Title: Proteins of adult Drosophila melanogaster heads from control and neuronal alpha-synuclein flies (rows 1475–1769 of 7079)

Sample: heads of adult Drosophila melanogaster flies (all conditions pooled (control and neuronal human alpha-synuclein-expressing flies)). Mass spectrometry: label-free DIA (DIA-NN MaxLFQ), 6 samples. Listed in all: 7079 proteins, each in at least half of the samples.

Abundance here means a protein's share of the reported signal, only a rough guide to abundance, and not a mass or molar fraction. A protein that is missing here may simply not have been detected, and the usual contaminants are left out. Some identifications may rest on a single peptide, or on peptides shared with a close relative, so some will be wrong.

1475. LanB2 – Laminin subunit gamma-1; 94 ppm
1476. Not3 – CCR4-NOT transcription complex subunit 3, isoform A; 94 ppm
1477. scrib – Protein lap4; 93 ppm
1478. Dmel\CG6465 – N-acyl-L-amino-acid amidohydrolase; 93 ppm
1479. eIF3f1 – Eukaryotic translation initiation factor 3 subunit F-1; 93 ppm
1480. wuho – tRNA (guanine-N(7)-)-methyltransferase non-catalytic subunit wuho; 93 ppm
1481. CkIalpha – Casein kinase I isoform alpha; 93 ppm
1482. Dmel\CG31103 – MFS domain-containing protein; 93 ppm
1483. Dmel\CG10911 – RE12410p; 93 ppm
1484. mod – DNA-binding protein modulo; 93 ppm
1485. mnb – Serine/threonine-protein kinase minibrain; 93 ppm
1486. Rh5 – Opsin Rh5; 93 ppm
1487. Oatp30B – Organic anion transporting polypeptide 30B, isoform A; 93 ppm
1488. Pcmt – Protein-L-isoaspartate(D-aspartate) O-methyltransferase; 93 ppm
1489. Atf-2 – LP09747p; 93 ppm
1490. par-1 – Non-specific serine/threonine protein kinase; 93 ppm
1491. Hf – GH03980p; 93 ppm
1492. CG8775 – glutamyl aminopeptidase; 93 ppm
1493. BcDNA:RH42907 – MIP21654p; 92 ppm
1494. BEST:GH12586 – IP01061p; 92 ppm
1495. Dmel\CG3860 – Oxysterol-binding protein; 92 ppm
1496. kra – Protein krasavietz; 92 ppm
1497. Dmel\CG11391 – Acyl-CoA synthetase X2; 92 ppm
1498. Stt3B – Dolichyl-diphosphooligosaccharide--protein glycotransferase; 92 ppm
1499. Dmel\CG11857 – Uncharacterized protein, isoform C; 92 ppm
1500. Pepck2 – Phosphoenolpyruvate carboxykinase (GTP); 92 ppm
1501. Hsp27 – Heat shock protein 27; 92 ppm
1502. Snx6 – Sorting nexin 6, isoform B; 92 ppm
1503. Uch-L5 – Ubiquitin carboxyl-terminal hydrolase; 91 ppm
1504. Glyctk – Glycerate kinase; 91 ppm
1505. ValRS – Valyl-tRNA synthetase; 91 ppm
1506. Dmel\CG17691 – 2-oxoisovalerate dehydrogenase subunit beta, mitochondrial; 91 ppm
1507. glu – Structural maintenance of chromosomes protein; 91 ppm
1508. alpha-Est2 – Alpha-Esterase-2, isoform A; 91 ppm
1509. CG5356 – U6 snRNA-associated Sm-like protein LSm4; 91 ppm
1510. Top2 – DNA topoisomerase 2; 91 ppm
1511. Dmel\CG13404 – Plasminogen receptor (KT); 91 ppm
1512. CT16527 – GH04232p; 91 ppm
1513. Cyp4e2 – Cytochrome P450 4e2; 91 ppm
1514. Dmel\CG4306 – Gamma-glutamylcyclotransferase; 91 ppm
1515. Pax – Paxillin; 91 ppm
1516. Atg3 – Autophagy-related 3; 90 ppm
1517. dally – Division abnormally delayed protein; 90 ppm
1518. Cpr49Aa – Cuticular protein 49Aa; 90 ppm
1519. Cyp12a4 – Probable cytochrome P450 12a4, mitochondrial; 90 ppm
1520. Dmel\CG8199 – 2-oxoisovalerate dehydrogenase subunit alpha; 90 ppm
1521. AIMP1 – AaRS-interacting multifunctional protein 1; 90 ppm
1522. Stoml2 – IP15825p; 90 ppm
1523. Dmel\CG3842 – GH10714p; 90 ppm
1524. Rad23 – UV excision repair protein RAD23; 90 ppm
1525. Lrpprc2 – EG:BACN32G11.3 protein; 90 ppm
1526. PIP82 – Protein PIP82; 90 ppm
1527. cg16820 – GH15921p; 90 ppm
1528. Pgam5 – Serine/threonine-protein phosphatase Pgam5, mitochondrial; 90 ppm
1529. Dmel\CG12065 – Uncharacterized protein, isoform G; 89 ppm
1530. mindy3 – Ubiquitin carboxyl-terminal hydrolase MINDY-3 homolog; 89 ppm
1531. Dmel\CG1637 – Purple acid phosphatase; 89 ppm
1532. cpa – F-actin-capping protein subunit alpha; 89 ppm
1533. RAF2 – LD37257p; 89 ppm
1534. ND-ACP – Acyl carrier protein, mitochondrial; 89 ppm
1535. Nmdmc – Bifunctional methylenetetrahydrofolate dehydrogenase/cyclohydrolase, mitochondrial; 88 ppm
1536. T3dh – Probable hydroxyacid-oxoacid transhydrogenase, mitochondrial; 88 ppm
1537. CG10977 – Uncharacterized protein, isoform F; 88 ppm
1538. Arpc2 – Actin-related protein 2/3 complex subunit 2; 88 ppm
1539. Sgt – LD24721p; 88 ppm
1540. NLaz – Neural lazarillo, isoform B; 88 ppm
1541. ATPW – ATP synthase subunit s, mitochondrial; 88 ppm
1542. anon-37B-2 – Calcium load-activated calcium channel; 88 ppm
1543. mEFG1 – Elongation factor G, mitochondrial; 87 ppm
1544. eIF3j – Eukaryotic translation initiation factor 3 subunit J; 87 ppm
1545. udt – LD32918p; 87 ppm
1546. anon-69Ag – FI19811p1; 87 ppm
1547. Cortactin – Cortactin, isoform A; 87 ppm
1548. CG12375 – Beta-lactamase-like protein 2 homolog; 87 ppm
1549. Fire-like – ascorbate ferrireductase (transmembrane); 87 ppm
1550. ChT – High-affinity choline transporter 1; 87 ppm
1551. Rh6 – Opsin Rh6; 87 ppm
1552. CG1552 – Uncharacterized protein CG1552; 87 ppm
1553. Dmel\CG14445 – Uncharacterized protein, isoform C; 87 ppm
1554. anchor – Anchor, isoform B; 86 ppm
1555. Dera – 2-deoxy-D-ribose 5-phosphate aldolase; 86 ppm
1556. mt:ND4 – NADH-ubiquinone oxidoreductase chain 4; 86 ppm
1557. lig – Protein lingerer; 86 ppm
1558. MESK2 – GH09802p; 86 ppm
1559. Dmel\CG43066 – Transporter; 86 ppm
1560. JhI-26 – Juvenile hormone-inducible protein 26; 86 ppm
1561. Dsp1 – High mobility group protein DSP1; 86 ppm
1562. bgm – Very long-chain-fatty-acid--CoA ligase bubblegum; 86 ppm
1563. Dmel\CG2076 – RH72958p; 86 ppm
1564. Fmo-2 – Flavin-containing monooxygenase; 86 ppm
1565. CG13621 – BolA-like protein DDB_G0274169; 86 ppm
1566. Acn – Acinus, isoform A; 86 ppm
1567. sm – Smooth, isoform T; 86 ppm
1568. CG13818 – Uncharacterized protein, isoform E; 85 ppm
1569. Wbp2 – WW domain binding protein 2, isoform E; 85 ppm
1570. Sptr – Sepiapterin reductase; 85 ppm
1571. Tina-1 – Troponin C-akin-1 protein; 85 ppm
1572. Arpc1 – Actin-related protein 2/3 complex subunit; 85 ppm
1573. Cpr49Ah – Cuticular protein 49Ah; 85 ppm
1574. Trs31 – Trafficking protein particle complex subunit 5; 85 ppm
1575. GstE4 – Glutathione S transferase E4; 85 ppm
1576. Manf – Mesencephalic astrocyte-derived neurotrophic factor homolog; 85 ppm
1577. Dmel\CG12818 – RH64960p; 85 ppm
1578. Cyp12b2 – Probable cytochrome P450 12b2, mitochondrial; 85 ppm
1579. Dmel\CG2915 – Zinc carboxypeptidase A 1; 85 ppm
1580. Dmel\CG1607 – Uncharacterized protein, isoform C; 85 ppm
1581. GluClalpha – Glutamate-gated chloride channel; 85 ppm
1582. Msp300 – Muscle-specific protein 300 kDa, isoform G; 85 ppm
1583. TRAM – Translocating chain-associated membrane protein; 84 ppm
1584. Dmel\CG1105 – LD44267p; 84 ppm
1585. Bhmt – Betaine-homocysteine S-methyltransferase; 84 ppm
1586. RhoGAP100F – Rho GTPase-activating protein 100F; 84 ppm
1587. Dmel\CG5554 – Thioredoxin-related transmembrane protein 1; 84 ppm
1588. Cyp4ac2 – Probable cytochrome P450 4ac2; 84 ppm
1589. AIF – Putative apoptosis-inducing factor 1, mitochondrial; 84 ppm
1590. Tom70 – FI03495p; 84 ppm
1591. anon-WO0118547.367 – 3-oxoacyl-[acyl-carrier-protein] synthase; 84 ppm
1592. Cka – Connector of kinase to AP-1, isoform E; 84 ppm
1593. Rbp6 – RNA-binding protein Musashi homolog Rbp6; 84 ppm
1594. metro – Menage a trois, isoform A; 84 ppm
1595. Rcc1 – Regulator of chromosome condensation; 84 ppm
1596. emb – Exportin-1; 84 ppm
1597. Mccc2 – Probable methylcrotonoyl-CoA carboxylase beta chain, mitochondrial; 84 ppm
1598. eIF4B – Eukaryotic initiation factor 4B; 84 ppm
1599. PIG-B – GPI mannosyltransferase 3; 84 ppm
1600. Pabp2 – Polyadenylate-binding protein 2; 84 ppm
1601. Dmel\CG14439 – LP14756p; 83 ppm
1602. Dmel\CG11200 – Carbonyl reductase, isoform A; 83 ppm
1603. Dmel\CG9628 – GH08457p; 83 ppm
1604. Dmel\CG16787 – FI07217p; 83 ppm
1605. CG13665 – CHK domain-containing protein; 83 ppm
1606. Dmel\CG9372 – Phenoloxidase-activating factor 2; 83 ppm
1607. ras – Inosine-5'-monophosphate dehydrogenase; 83 ppm
1608. Dhod – Dihydroorotate dehydrogenase (quinone), mitochondrial; 83 ppm
1609. AGO1 – Argonaute-1, isoform A; 83 ppm
1610. CG1598 – ATPase ASNA1 homolog; 83 ppm
1611. Abp1 – Drebrin-like protein; 83 ppm
1612. Gk2 – Glycerol kinase; 83 ppm
1613. Ac3 – Adenylate cyclase type 3; 83 ppm
1614. Scamp – Secretory carrier-associated membrane protein; 83 ppm
1615. Dmel\CG1441 – Fatty acyl-CoA reductase; 83 ppm
1616. Tsp42Ed – Tetraspanin; 83 ppm
1617. Neb-cGP – Neb-cGP, isoform A; 83 ppm
1618. Dmel\CG15117 – Beta-glucuronidase; 83 ppm
1619. stnA – Protein stoned-A; 83 ppm
1620. Syt7 – Synaptotagmin 7, isoform A; 83 ppm
1621. Ide – Insulin-degrading enzyme; 82 ppm
1622. Sod3 – Extracellular superoxide dismutase [Cu-Zn]; 82 ppm
1623. didum – Dilute class unconventional myosin, isoform C; 82 ppm
1624. eIF4E1 – Eukaryotic translation initiation factor 4E1; 82 ppm
1625. Spn77Ba – Serine protease inhibitor 77Ba; 82 ppm
1626. Dmel\CG8768 – GH17516p; 82 ppm
1627. CG15684 – Oxysterol-binding protein; 82 ppm
1628. SLIRP1 – GEO13361p1; 82 ppm
1629. HisRS – Histidine--tRNA ligase; 82 ppm
1630. Tim17b – Translocase of the inner mitochondrial membrane 17b, isoform A; 82 ppm
1631. smid – Smallminded, isoform A; 82 ppm
1632. CG10417 – Probable protein phosphatase CG10417; 82 ppm
1633. Rap2l – small monomeric GTPase; 82 ppm
1634. Coq5 – 2-methoxy-6-polyprenyl-1,4-benzoquinol methylase, mitochondrial; 82 ppm
1635. pain – Transient receptor potential cation channel protein painless; 82 ppm
1636. Ndg – Nidogen; 82 ppm
1637. DCTN2-p50 – Dynactin subunit 2; 82 ppm
1638. PIP5K59B – Phosphatidylinositol 4-phosphate 5-kinase 59B, isoform G; 81 ppm
1639. Marf – Transmembrane GTPase Marf; 81 ppm
1640. Dmel\CG17493 – Uncharacterized protein, isoform B; 81 ppm
1641. Imp – IGF-II mRNA-binding protein, isoform L; 81 ppm
1642. Dmel\CG15201 – GEO11412p1; 81 ppm
1643. AQP – Aquaporin; 81 ppm
1644. Cpsf6 – Cleavage and polyadenylation specificity factor subunit 6; 81 ppm
1645. Sh – Potassium voltage-gated channel protein Shaker; 81 ppm
1646. GLS – Glutaminase; 81 ppm
1647. CanB2 – Calcineurin subunit B type 2; 81 ppm
1648. asrij – OCIA domain-containing protein 1; 81 ppm
1649. Adi1 – Acireductone dioxygenase; 81 ppm
1650. Dmel\CG17715 – LP09246p; 81 ppm
1651. Dmel\CG10562 – GH10454p; 81 ppm
1652. Pcd – Pterin-4-alpha-carbinolamine dehydratase; 81 ppm
1653. Pfdn6 – Probable prefoldin subunit 6; 80 ppm
1654. Dmel\CG31823 – Carboxypeptidase; 80 ppm
1655. anon-WO0118547.268 – Uncharacterized protein, isoform C; 80 ppm
1656. PlexA – Plexin A, isoform A; 80 ppm
1657. EMC1 – ER membrane protein complex subunit 1; 80 ppm
1658. Rab35 – LD21953p; 80 ppm
1659. v – Tryptophan 2,3-dioxygenase; 80 ppm
1660. RhoL – Ras-like GTP-binding protein RhoL; 80 ppm
1661. ND-B14.5A – Complex I-B14.5a; 80 ppm
1662. Chmp1 – Charged multivesicular body protein 1, isoform A; 80 ppm
1663. Nep2 – Neprilysin-2; 80 ppm
1664. pont – RuvB-like helicase 1; 80 ppm
1665. Dmel\CG6984 – Enoyl-CoA hydratase domain-containing protein 3, mitochondrial; 80 ppm
1666. Dmel\CG15894 – Uncharacterized protein, isoform B; 80 ppm
1667. Dmel\CG4612 – LD36772p; 80 ppm
1668. CG2200 – Probable alpha-aspartyl dipeptidase; 80 ppm
1669. pr – 6-pyruvoyl tetrahydrobiopterin synthase; 80 ppm
1670. Dmel\CG2269 – Uncharacterized protein, isoform B; 80 ppm
1671. cv-d – Crossveinless d; 80 ppm
1672. Egm – Complex I assembly factor Egm, mitochondrial; 79 ppm
1673. GstE7 – Glutathione S transferase E7; 79 ppm
1674. alpha-Cat – Catenin alpha; 79 ppm
1675. hzg – Phosphatase Herzog; 79 ppm
1676. CG13601 – Putative OPA3-like protein CG13603; 79 ppm
1677. twf – Twinfilin; 79 ppm
1678. CG5707-RA – MIP21537p; 79 ppm
1679. Dbct – Dihydrolipoamide acetyltransferase component of pyruvate dehydrogenase complex; 79 ppm
1680. tsu – RNA-binding protein 8A; 79 ppm
1681. Non1 – Nucleolar GTP-binding protein 1; 79 ppm
1682. SP55 – GH19262p; 79 ppm
1683. Cyp309a1 – Probable cytochrome P450 309a1; 79 ppm
1684. sky – GTPase-activating protein skywalker; 78 ppm
1685. 5PtaseI – Inositol-polyphosphate 5-phosphatase; 78 ppm
1686. AP-1gamma – AP-1 complex subunit gamma; 78 ppm
1687. lqf – FI19443p1; 78 ppm
1688. CG17837 – GH12831p; 78 ppm
1689. Spase12 – Signal peptidase complex subunit 1; 78 ppm
1690. galectin – Galectin; 78 ppm
1691. MRP – Multidrug-Resistance like protein 1, isoform I; 78 ppm
1692. Trax – FI16517p1; 78 ppm
1693. Dmel\CG1628 – Uncharacterized protein, isoform B; 78 ppm
1694. jus – GH08757p; 78 ppm
1695. kune – Kune-kune; 78 ppm
1696. Cdk5 – Cyclin-dependent kinase 5 homolog; 77 ppm
1697. wrd – Well-rounded, isoform B; 77 ppm
1698. CG11017 – Uncharacterized protein, isoform F; 77 ppm
1699. Arl2 – ADP-ribosylation factor-like protein 2; 77 ppm
1700. nudC – Nuclear migration protein nudC; 77 ppm
1701. osy – Oskyddad, isoform A; 77 ppm
1702. mor – Brahma associated protein 155 kDa; 77 ppm
1703. vimar – GTPase-GDP dissociation stimulator vimar; 77 ppm
1704. Dmel\CG31974 – Uncharacterized protein, isoform D; 77 ppm
1705. SmD1 – Probable small nuclear ribonucleoprotein Sm D1; 77 ppm
1706. ZAP3 – ZAP3, isoform E; 77 ppm
1707. uex – Unextended protein; 77 ppm
1708. beta'COP – Coatomer subunit beta'; 77 ppm
1709. RanGAP – Ran GTPase-activating protein; 77 ppm
1710. CG18429 – GH19985p; 77 ppm
1711. nrm – Nurim homolog; 76 ppm
1712. Fkbp39 – 39 kDa FK506-binding nuclear protein; 76 ppm
1713. cass – Apoptosis inhibitor 5 homolog; 76 ppm
1714. ple – Tyrosine 3-monooxygenase; 76 ppm
1715. MAPk-Ak2 – MAP kinase-activated protein kinase 2; 76 ppm
1716. Appl – Amyloid-beta-like protein; 76 ppm
1717. ics – Icarus, isoform A; 76 ppm
1718. trio – Trio, isoform A; 76 ppm
1719. Zn72D – Zinc-finger protein at 72D, isoform B; 76 ppm
1720. anon-WO0172774.24 – UBX domain-containing protein 4; 76 ppm
1721. CG45078 – Uncharacterized protein CG45078; 76 ppm
1722. Hacd1 – Very-long-chain (3R)-3-hydroxyacyl-CoA dehydratase; 76 ppm
1723. HDAC1 – Histone deacetylase HDAC1; 76 ppm
1724. Arpc4 – Actin-related protein 2/3 complex subunit 4; 76 ppm
1725. Acox57D-p – Acyl-coenzyme A oxidase; 76 ppm
1726. Ilk – Integrin linked kinase, isoform A; 76 ppm
1727. Dmel\CG8298 – Glycerol kinase; 76 ppm
1728. msk – D-Importin 7/RanBP7; 75 ppm
1729. eRF3 – Eukaryotic translation release factor 3, isoform A; 75 ppm
1730. Srp19 – Signal recognition particle 19 kDa protein; 75 ppm
1731. goe – Protein gone early; 75 ppm
1732. shep – Protein alan shepard; 75 ppm
1733. Dmel\CG3847 – LD24968p; 75 ppm
1734. Prosbeta1 – Proteasome subunit beta; 75 ppm
1735. trsn – Component 3 of promoter of RISC; 75 ppm
1736. Lpin – Phosphatidate phosphatase; 75 ppm
1737. Apoltp – Apolipoprotein lipid transfer particle; 75 ppm
1738. Tep2 – CD109 antigen; 74 ppm
1739. sun – Protein stunted; 74 ppm
1740. U2af50 – Splicing factor U2AF 50 kDa subunit; 74 ppm
1741. Dmel\CG6409 – GH07049p; 74 ppm
1742. for – cGMP-dependent protein kinase, isozyme 2 forms cD4/T1/T3A/T3B; 74 ppm
1743. CG11005 – LD44221p; 74 ppm
1744. Dmel\CG4752 – FI03324p; 74 ppm
1745. mrva – Lysosomal dipeptide transporter MFSD1; 74 ppm
1746. CAH7 – Carbonic anhydrase; 74 ppm
1747. bou – UPAR/Ly6 domain-containing protein bou; 74 ppm
1748. RPA1 – Replication protein A 70 kDa DNA-binding subunit; 74 ppm
1749. Ostgamma – GH11935p; 74 ppm
1750. dod – Putative peptidyl-prolyl cis-trans isomerase dodo; 74 ppm
1751. Cyp12d1-p – Probable cytochrome P450 12d1 proximal, mitochondrial; 74 ppm
1752. Cp190 – Centrosome-associated zinc finger protein Cp190; 73 ppm
1753. CG14091 – Uncharacterized protein, isoform E; 73 ppm
1754. CG11334 – Methylthioribose-1-phosphate isomerase; 73 ppm
1755. eIF2Bepsilon – eIF-2B GDP-GTP exchange factor subunit epsilon; 73 ppm
1756. CREG – Cellular repressor of E1A-stimulated genes, isoform A; 73 ppm
1757. CAP – CAP, isoform AC; 73 ppm
1758. tws – Protein phosphatase PP2A 55 kDa regulatory subunit; 73 ppm
1759. CG7483 – Eukaryotic initiation factor 4A-III; 73 ppm
1760. Nsf2 – Vesicle-fusing ATPase 2; 73 ppm
1761. Dmel\CG3091 – RH61816p; 73 ppm
1762. Gbeta5 – Gbeta5; 73 ppm
1763. qm – Quemao, isoform A; 73 ppm
1764. Tango5 – FI17817p1; 73 ppm
1765. Vps26 – Vacuolar protein sorting-associated protein 26; 73 ppm
1766. Clic – Chloride intracellular channel Clic; 73 ppm
1767. DENR – Density-regulated protein homolog; 73 ppm
1768. lic – Licorne; 73 ppm
1769. Dmel\CG8128 – FI03680p; 73 ppm